# Large ribosomal subunit protein eL30x (RPL30C) in Arabidopsis thaliana

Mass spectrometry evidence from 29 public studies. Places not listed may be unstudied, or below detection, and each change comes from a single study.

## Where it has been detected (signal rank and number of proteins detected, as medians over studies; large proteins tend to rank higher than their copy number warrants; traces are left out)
- embryo — no. 110 of 1900 (1 study)
- rosette — no. 220 of 3800 (3 studies, 190 to 440)
- seed — no. 300 of 4600 (2 studies, 250 to 360)
- seedling — no. 580 of 3300 (7 studies, 460 to 800)
- seedling (Arabidopsis thaliana with Actinacidiphila bryophytorum) — no. 540 of 2400 (1 study)
- seedling (Arabidopsis thaliana with Actinacidiphila cocklensis) — no. 550 of 2400 (1 study)
- root — no. 1000 of 5700 (4 studies, 93 to 4500)
- shoot — no. 1200 of 4400 (3 studies, 240 to 1600)
- whole plant — no. 2000 of 7700 (2 studies, 240 to 3800)
- leaf epidermis — no. 1400 of 3700 (1 study)
- leaf — no. 1500 of 3000 (5 studies, 300 to 2100)

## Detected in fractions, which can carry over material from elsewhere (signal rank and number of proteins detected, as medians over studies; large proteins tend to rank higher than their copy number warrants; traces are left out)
- seed, monosomes — no. 37 of 6300 (1 study)
- seed, polysomes — no. 260 of 5300 (1 study)
- shoot, thylakoids — no. 520 of 2600 (1 study)
- cultured cells, clathrin-coated vesicles — no. 660 of 3400 (1 study)

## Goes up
- G. diazotrophicus PAL5 volatiles (21 days) vs no volatiles — roots of Arabidopsis thaliana seedlings — 3.9× (n=3)
- 26 h vs 6 h after imbibition — seeds of Arabidopsis thaliana Col-0 — 1.6× (n=3)

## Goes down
- Cvi-0 vs Col-0, imbibed seeds, polysomal fraction — seeds of Arabidopsis thaliana accession Cvi-0 vs seeds of Arabidopsis thaliana accession Col-0 — 4× (n=3)
- nitrogen starvation vs control with nitrogen, in atg7 knockout — Arabidopsis thaliana plants — 1.5× (n=4)

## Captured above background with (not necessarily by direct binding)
- RPL18 pull-down vs Col-0 control — immunoprecipitates from total extracts of Arabidopsis thaliana seedlings — quantified only in RPL18 IP (n=2)
- RPL18 pull-down vs Col-0 control — immunoprecipitates from mitochondria-enriched fractions of Arabidopsis thaliana seedlings — quantified only in RPL18 IP (n=2)